# Nucleoporin 210 like (NUP210L), Equus caballus [A0A5F5PGV6]

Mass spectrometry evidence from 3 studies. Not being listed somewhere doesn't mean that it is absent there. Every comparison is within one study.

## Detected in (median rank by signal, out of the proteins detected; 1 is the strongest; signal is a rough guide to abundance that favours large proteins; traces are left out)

* endometrium | no. 170 of 2000 (1 study)
* left atrium | no. 380 of 3100 (1 study)
* myofibroblasts | no. 400 of 3200 (1 study)
* right atrium | no. 440 of 3000 (1 study)
* left ventricle | no. 440 of 2700 (1 study)

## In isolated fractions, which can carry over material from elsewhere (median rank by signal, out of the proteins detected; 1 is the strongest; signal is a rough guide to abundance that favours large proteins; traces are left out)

* endometrial mesenchymal stem cells, culture medium | no. 68 of 230 (1 study)
* co-culture, culture medium | no. 110 of 600 (1 study)
* myofibroblasts, culture medium | no. 130 of 610 (1 study)